Title: Xenopus laevis ruvbl2 (RuvB-like 2) [Q9DE27]

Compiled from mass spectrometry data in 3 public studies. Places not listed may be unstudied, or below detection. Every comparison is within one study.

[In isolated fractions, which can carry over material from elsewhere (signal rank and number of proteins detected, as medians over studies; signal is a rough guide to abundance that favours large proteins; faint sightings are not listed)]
- egg extract, chromatin	#67 of 1100 (2 studies, 59 to 75)
- egg extract, sucrose gradient fraction	#450 of 2000 (1 study)

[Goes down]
- sperm chromatin re-isolated from Xenopus laevis egg extract; UV-C irradiated DNA vs untreated DNA: 1.7× (n=4)
- chromatin-bound proteins from sperm chromatin incubated in Xenopus laevis egg extract; UV-C (2000 J/m2) treated vs untreated sperm chromatin, both in mock-depleted extract: 1.5× (n=4)

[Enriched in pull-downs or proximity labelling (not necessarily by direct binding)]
- antibody pull-downs from Xenopus laevis egg extract; SCAI-C antibody pull-down vs control IgG: 2.5× (n=4)